## Proteome of Bacteroides thetaiotaomicron lacking glucokinase compared with wild type (rows 1–199 of 796)

Whole cells of Bacteroides thetaiotaomicron VPI-5482 lacking the glucokinase RokA were compared with wild-type cells. RokA belongs to the ROK family and phosphorylates free glucose to glucose-6-phosphate, the entry point into glycolysis and the pentose phosphate pathway.

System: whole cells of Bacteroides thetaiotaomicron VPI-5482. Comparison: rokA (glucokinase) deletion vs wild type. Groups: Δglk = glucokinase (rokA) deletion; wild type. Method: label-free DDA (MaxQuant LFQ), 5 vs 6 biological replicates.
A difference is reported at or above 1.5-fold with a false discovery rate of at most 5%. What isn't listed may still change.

Of 2232 proteins tested, 500 were higher and 296 lower in “Δglk” than in “wild type”.

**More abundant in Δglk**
Putative chitobiase (BT_4295): 260-fold, 5/5 agree, q=2e-08; SusC homolog (BT_3024): 120-fold, 5/5 agree, q=2e-08; Integrase protein (BT_2267): 100-fold, 5/5 agree, q=1e-10; SusD homolog (BT_4268): 64-fold, 5/5 agree, q=8e-09; Putative alpha-1,6-mannanase (BT_2623): 52-fold, 5/5 agree, q=2e-09; Transporter (BT_4688): 36-fold, 5/5 agree, q=1e-09; Fimbrillin family protein (BT_4500): 34-fold, 5/5 agree, q=2e-08; MscS mechanosensitive ion channel (BT_4296): 32-fold, 5/5 agree, q=0.001; Putative cation efflux pump (BT_0885): 26-fold, 5/5 agree, q=3e-12; Putative sugar phosphate isomerase/epimerase (BT_2156): 25-fold, 5/5 agree, q=7e-10; Putative cell surface antigen (BT_1896): 25-fold, 5/5 agree, q=0.0002; SusC homolog (BT_4298): 24-fold, 5/5 agree, q=3e-10; Glycoamylase-like domain-containing protein (BT_3566): 22-fold, 5/5 agree, q=7e-13; Porin-like protein (BT_1573): 22-fold, 5/5 agree, q=2e-12; Outer membrane efflux protein oprM (BT_0884): 22-fold, 5/5 agree, q=5e-12; Peptidase M60 domain-containing protein (BT_4244): 21-fold, 5/5 agree, q=3e-08; Fimbrillin_C domain-containing protein (BT_2658): 21-fold, 5/5 agree, q=0.0003; SusD homolog (BT_3568): 21-fold, 5/5 agree, q=6e-14; RNA polymerase ECF-type sigma factor (BT_1197): 21-fold, 5/5 agree, q=4e-07; Lipocalin-like domain-containing protein (BT_2083): 19-fold, 5/5 agree, q=4e-10; Antitoxin (BT_1667): 19-fold, 5/5 agree, q=3e-06; SusC homolog (BT_3569): 19-fold, 5/5 agree, q=2e-11; Beta-galactosidase (BT_0461): 19-fold, 5/5 agree, q=4e-06; Pullulanase (BT_4689): 18-fold, 5/5 agree, q=3e-11; Periplasmic beta-glucosidase (BT_3567): 18-fold, 5/5 agree, q=3e-13; Putative outer membrane protein (BT_1452): 18-fold, 5/5 agree, q=2e-13; Winged helix-turn-helix domain-containing protein (BT_1819): 18-fold, 5/5 agree, q=3e-06.
Glutamate/gamma-aminobutyrate anti-porter (BT_2573): 17-fold, 5/5 agree, q=2e-12; Glutaminase (glsA): 17-fold, 5/5 agree, q=2e-13; Putative cation efflux pump (BT_0886): 16-fold, 5/5 agree, q=2e-13; Choloylglycine hydrolase (BT_2086): 16-fold, 5/5 agree, q=3e-13; DUF3575 domain-containing protein (BT_1066): 16-fold, 5/5 agree, q=7e-13; Glutamate decarboxylase (EC 4.1.1.15) (BT_2570): 16-fold, 5/5 agree, q=2e-13; Metallophosphoesterase (BT_2810): 16-fold, 5/5 agree, q=2e-09; Putative thioredoxin (BT_0549): 16-fold, 5/5 agree, q=5e-11; Putative oxidoreductase (BT_2159): 15-fold, 5/5 agree, q=7e-12; Putative cell surface protein (BT_4480): 15-fold, 5/5 agree, q=2e-09; Putative bacterioferritin-related protein (BT_3823): 14-fold, 5/5 agree, q=7e-11; Alpha-glucosidase (BT_2620): 13-fold, 5/5 agree, q=2e-13; Putative membrane protein (BT_1623): 13-fold, 5/5 agree, q=1e-07; HlyD_D23 domain-containing protein (BT_0955): 13-fold, 5/5 agree, q=1e-11; YtxH domain-containing protein (BT_3737): 13-fold, 5/5 agree, q=9e-12; Choloylglycine hydrolase (BT_1259): 12-fold, 5/5 agree, q=9e-13; Putative outer membrane protein (BT_0954): 12-fold, 5/5 agree, q=7e-12; Lipoprotein (BT_1908): 12-fold, 5/5 agree, q=9e-12; Putative dehydrogenase (BT_2158): 12-fold, 5/5 agree, q=3e-12; PepSY_like domain-containing protein (BT_4677): 11-fold, 5/5 agree, q=3e-12; YtxH domain-containing protein (BT_3736): 11-fold, 5/5 agree, q=3e-07; Two-component system sensor histidine kinase (BT_0998): 11-fold, 5/5 agree, q=7e-05; Phosphate-binding protein (BT_1324): 10-fold, 5/5 agree, q=1e-07; DUF4382 domain-containing protein (BT_2450): 9.9-fold, 5/5 agree, q=1e-07; Putative cell surface protein, have conserved domain (BT_2627): 9.7-fold, 5/5 agree, q=5e-09; Phosphate-selective porin O and P (BT_2758): 9.7-fold, 5/5 agree, q=3e-12; Alpha-amylase (BT_4690): 9.6-fold, 5/5 agree, q=3e-13.
DNA methylase (BT_0854): 9.5-fold, 5/5 agree, q=2e-06; Putative periplasmic protein (BT_4676): 9.4-fold, 5/5 agree, q=2e-10; Integrase (BT_0785a): 9.3-fold, 5/5 agree, q=3e-06; Putative RNA-binding protein (BT_0784): 9.2-fold, 5/5 agree, q=4e-11; Aspartate decarboxylase AsdA (BT_0735): 9.2-fold, 5/5 agree, q=2e-13; beta-galactosidase (EC 3.2.1.23) (Lactase) (BT_4050): 8.7-fold, 5/5 agree, q=4e-10; Uncharacterized transporter BT_0736 (BT_0736): 8.6-fold, 5/5 agree, q=3e-12; 3-keto-disaccharide hydrolase (BT_2157): 8.4-fold, 5/5 agree, q=1e-10; Putative exopolyphosphatase (BT_0540): 8.3-fold, 5/5 agree, q=6e-09; Hydroxylamine reductase (hcp): 7.9-fold, 5/5 agree, q=3e-12; Abasic site processing protein (EC 3.4.-.-) (BT_1218): 7.9-fold, 5/5 agree, q=9e-12; L-asparaginase II (BT_2757): 7.8-fold, 5/5 agree, q=3e-12; YtxH domain-containing protein (BT_1435): 7.8-fold, 5/5 agree, q=1e-08.

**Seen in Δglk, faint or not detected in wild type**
Lipoprotein (BT_0147): 5/5 replicates; SusD homolog (BT_3025): 5/5 replicates; SusD homolog (BT_3296): 5/5 replicates; Putative transport-related membrane protein (BT_0957): 5/5 replicates; Xylan alpha-1,2-glucuronidase (EC 3.2.1.131) (BT_2622): 5/5 replicates; Putative integral membrane protein (BT_0786): 5/5 replicates; Putative glycosyltransferase (BT_0523): 5/5 replicates; DUF4943 domain-containing protein (BT_1557): 4/5 replicates; Terminal quinol oxidase, subunit, putative (DoxD-like) (BT_0515): 4/5 replicates; Putative lipoprotein (BT_0772): 5/5 replicates.
DUF4834 family protein (BT_2233): 5/5 replicates; Outer membrane protein (BT_4481): 5/5 replicates; RNA polymerase ECF-type sigma factor (BT_2383): 4/5 replicates; N-acetylgalactosamine-6-sulfatase (BT_3057): 5/5 replicates; Peptidase_C39_2 domain-containing protein (BT_3778): 4/5 replicates; Putative pyrogenic exotoxin B (BT_2451): 5/5 replicates; SusD homolog (BT_4082): 5/5 replicates; Quinoprotein amine dehydrogenase (BT_3347): 5/5 replicates; SusD homolog (BT_0866): 5/5 replicates; DUF3352 domain-containing protein (BT_1366): 5/5 replicates.
Putative multiple inositol polyphosphate histidine phosphatase 1 (BT_4744): 5/5 replicates; Protein prenyltransferase (BT_2243): 5/5 replicates; DUF4973 domain-containing protein (BT_3344): 5/5 replicates; Lipoprotein (BT_0845): 5/5 replicates; Outer membrane protein (BT_0525): 5/5 replicates; DUF4361 domain-containing protein (BT_4083): 5/5 replicates; DUF4595 domain-containing protein (BT_0153): 4/5 replicates; Transposase (BT_2654): 5/5 replicates; DUF3244 domain-containing protein (BT_0241): 4/5 replicates; LL-diaminopimelate aminotransferase (dapL): 5/5 replicates.
Amino acid carrier protein (BT_4476): 4/5 replicates; Sugar phosphate isomerase/epimerase (BT_4446): 4/5 replicates; UPF0056 inner membrane protein (BT_4504): 4/5 replicates; Putative nucleotidyltransferase (BT_1707): 4/5 replicates; Two-component system response regulator (BT_1265): 4/5 replicates; Putative lipoprotein (BT_1063): 4/5 replicates; Putative exported phosphoesterase protein (BT_3030): 5/5 replicates; Putative lipoprotein (BT_2828): 5/5 replicates; TonB (BT_3896): 5/5 replicates; Putative lipoprotein (BT_1938): 5/5 replicates.
Glycoside transferase family 2 (BT_1181): 4/5 replicates; DUF4476 domain-containing protein (BT_2504): 4/5 replicates; Beta-galactosidase (BT_4684): 4/5 replicates; Two-component system sensor histidine kinase/response regulator, hybrid (One-component system) (BT_3049): 4/5 replicates.

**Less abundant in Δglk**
DUF4136 domain-containing protein (BT_1073): 53-fold, 5/5 agree, q=7e-07; ROK family transcriptional repressor, with glucokinase domain (BT_2493): 31-fold, 4/4 agree, q=4e-05; SusC homolog (BT_1552): 29-fold, 5/5 agree, q=1e-09; SusC homolog (BT_2364): 14-fold, 5/5 agree, q=1e-09; OMP_b-brl domain-containing protein (BT_1074): 14-fold, 2/2 agree, q=1e-06; tRNA-specific 2-thiouridylase MnmA 1 (mnmA1): 12-fold, 5/5 agree, q=0.0005; Putative lipoprotein (BT_2259): 8.1-fold, 5/5 agree, q=6e-10; TonB-dependent outer membrane receptor (BT_0502): 7.6-fold, 5/5 agree, q=3e-09; Outer membrane protein Omp121 (BT_2260): 7.5-fold, 5/5 agree, q=1e-11; SusC homolog (BT_3519): 7.1-fold, 5/5 agree, q=5e-09; SusD homolog (BT_1553): 7.1-fold, 4/4 agree, q=1e-06.
Outer membrane protein Omp121 (BT_2264): 6.2-fold, 5/5 agree, q=3e-11; Cation efflux system protein (BT_4693): 5.7-fold, 4/4 agree, q=2e-06; DUF5723 domain-containing protein (BT_3413): 5.7-fold, 5/5 agree, q=6e-08; Cysteine synthase (EC 2.5.1.47) (BT_3080): 5.5-fold, 5/5 agree, q=9e-05; Putative lipoprotein (BT_2263): 5.3-fold, 5/5 agree, q=1e-11; Phosphoglycerate mutase (BT_2402): 5-fold, 5/5 agree, q=5e-08; DUF5012 domain-containing protein (BT_2262): 4.8-fold, 5/5 agree, q=1e-09; Outer membrane efflux protein (BT_4695): 4.6-fold, 3/3 agree, q=5e-05; Threonine synthase (EC 4.2.3.1) (BT_2401): 4.2-fold, 5/5 agree, q=1e-08; Lipid-binding hydrolase (BT_2261): 4.2-fold, 5/5 agree, q=5e-10; Magnesium-transporting ATPase, P-type 1 (EC 7.2.2.14) (Mg(2+) transport ATPase, P-type 1) (BT_0988): 4.2-fold, 3/3 agree, q=2e-06.
SusC homolog (BT_1763): 4-fold, 5/5 agree, q=5e-09; NADH dehydrogenase I, chain M (BT_4059): 4-fold, 3/3 agree, q=1e-05; DUF4960 domain-containing protein (BT_1761): 3.9-fold, 5/5 agree, q=4e-09; SusD homolog (BT_1762): 3.7-fold, 5/5 agree, q=2e-10; SusC homolog (BT_3854): 3.6-fold, 5/5 agree, q=1e-06; Aspartokinase/homoserine dehydrogenase (BT_2403): 3.6-fold, 5/5 agree, q=1e-09; Cation efflux system protein czcA (BT_0680): 3.4-fold, 5/5 agree, q=6e-07; Cation efflux system protein czcC (BT_0678): 3.4-fold, 5/5 agree, q=4e-05; Glycoside hydrolase family 32 (BT_1760): 3.3-fold, 5/5 agree, q=6e-10; Cation efflux system protein (BT_4694): 3.2-fold, 4/4 agree, q=2e-06; OMP_b-brl domain-containing protein (BT_0227): 3.2-fold, 5/5 agree, q=9e-07.
OMP_b-brl domain-containing protein (BT_0645): 3-fold, 5/5 agree, q=8e-09; DUF3823 domain-containing protein (BT_3856): 3-fold, 5/5 agree, q=5e-07; Formate acetyltransferase (EC 2.3.1.54) (Pyruvate formate-lyase) (BT_4738): 3-fold, 5/5 agree, q=2e-07; Putative sulfate transporter, permease (BT_3181): 3-fold, 5/5 agree, q=2e-06; Putative outer membrane protein (BT_1574): 2.9-fold, 5/5 agree, q=2e-09; ABC transporter, permease protein (BT_0695): 2.9-fold, 5/5 agree, q=1e-07; Cation efflux system protein czcB (BT_0679): 2.9-fold, 5/5 agree, q=4e-07; OMP_b-brl_2 domain-containing protein (BT_3744): 2.8-fold, 5/5 agree, q=2e-06; Two-component system response regulator (BT_1076): 2.8-fold, 4/4 agree, q=2e-07; SusC homolog (BT_3958): 2.7-fold, 5/5 agree, q=2e-07; Enoyl-[acyl-carrier-protein] reductase (BT_4188): 2.7-fold, 5/5 agree, q=5e-10.
OMP_b-brl_3 domain-containing protein (BT_1937): 2.7-fold, 5/5 agree, q=1e-07; Putative ABC transport system, membrane protein (BT_0693): 2.7-fold, 5/5 agree, q=3e-08; DUF6249 domain-containing protein (BT_2043): 2.7-fold, 5/5 agree, q=1e-07; 1-deoxy-D-xylulose-5-phosphate synthase (EC 2.2.1.7) (BT_1403): 2.6-fold, 5/5 agree, q=3e-07; DUF4302 domain-containing protein (BT_3961): 2.6-fold, 5/5 agree, q=2e-08; Pyruvate formate-lyase-activating enzyme (EC 1.97.1.4) (BT_4737): 2.6-fold, 5/5 agree, q=1e-06; Peptidase M1A and M12B (BT_1551): 2.6-fold, 5/5 agree, q=2e-09; SusD homolog (BT_3959): 2.5-fold, 5/5 agree, q=2e-08; Putative outer membrane receptor (BT_1939): 2.5-fold, 5/5 agree, q=3e-08; Glutamate dehydrogenase (gdhA): 2.5-fold, 5/5 agree, q=2e-07; DNA-binding protein (BT_0902): 2.4-fold, 5/5 agree, q=0.003.
Putative carbon-nitrogen hydrolase (BT_0804): 2.4-fold, 5/5 agree, q=9e-06; Propionyl-CoA carboxylase beta chain (BT_1917): 2.4-fold, 5/5 agree, q=1e-07; Pantothenate synthetase (panC): 2.3-fold, 5/5 agree, q=5e-09; Putative methylmalonyl-CoA decarboxylase biotin (BT_1916): 2.3-fold, 5/5 agree, q=2e-06; SusC homolog (BT_3604): 2.3-fold, 5/5 agree, q=3e-05; DUF4783 domain-containing protein (BT_1561): 2.3-fold, 5/5 agree, q=2e-05; tryptophan synthase (EC 4.2.1.20) (BT_4664): 2.3-fold, 5/5 agree, q=1e-07; LemA protein (BT_1198): 2.3-fold, 5/5 agree, q=6e-07; Outer membrane protein (BT_3325): 2.3-fold, 5/5 agree, q=4e-06; ThrE domain-containing protein (BT_0975): 2.3-fold, 5/5 agree, q=1e-06; ABC transporter, ATP-binding protein (BT_0694): 2.2-fold, 5/5 agree, q=4e-09.
Peptidase M12B domain-containing protein (BT_3066): 2.2-fold, 4/4 agree, q=0.001.

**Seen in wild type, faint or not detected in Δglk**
DUF4251 domain-containing protein (BT_1072): 6/6 replicates; DUF4377 domain-containing protein (BT_2676a): 6/6 replicates; Dihydroorotate dehydrogenase (quinone) (EC 1.3.5.2) (DHOdehase) (Dihydroorotate oxidase) (BT_1009): 6/6 replicates; Cation-transporting ATPase, P-type, putative zinc-transporting ATPase (BT_2512): 6/6 replicates; SusC homolog (BT_2032): 6/6 replicates; Acyloxyacyl hydrolase (BT_3434): 6/6 replicates; Putative methyltransferase (BT_0853): 5/6 replicates; Putative anti-sigma factor (BT_2197): 5/6 replicates; Exported protein (BT_3189): 6/6 replicates; Fe-S oxidoreductases family 2 (BT_0640): 6/6 replicates; Ubiquitin (BT_4381): 5/6 replicates; TPR domain-containing protein (BT_1326): 5/6 replicates; Putative transcription regulator (BT_2511): 5/6 replicates; Putative DNA-binding protein (BT_3040): 6/6 replicates; SusC homolog (BT_3751): 6/6 replicates; Putative TonB-dependent outer membrane receptor (BT_0960): 6/6 replicates; O-acetylhomoserine (Thiol)-lyase (BT_2387): 5/6 replicates; SusD homolog (BT_0451): 6/6 replicates; Phosphomethylpyrimidine synthase (thiC): 5/6 replicates; SusC homolog (BT_1631): 6/6 replicates; SusC homolog (BT_3103): 5/6 replicates.

The ROK-family glucokinase BT_2493 drops about 31-fold. Several polysaccharide utilization loci are strongly induced, including BT_4295–BT_4298, BT_3024/BT_3025 and BT_2622/BT_2623, while other SusC/SusD pairs such as BT_1552/BT_1553 decline. Ribosomal proteins trend slightly lower, which may reflect slower growth.